Eif2s2 (Eukaryotic translation initiation factor 2 subunit 2) in Cricetulus griseus [G3HAN5]

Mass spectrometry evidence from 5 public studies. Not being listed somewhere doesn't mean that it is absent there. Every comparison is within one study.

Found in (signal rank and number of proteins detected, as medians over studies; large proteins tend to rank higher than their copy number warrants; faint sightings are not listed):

CHO-K1 cells — no. 260 of 3700 (4 studies, 240 to 510)
CHO-K1GS cells — no. 480 of 4700 (1 study)
CHO cells — no. 240 of 1100 (1 study)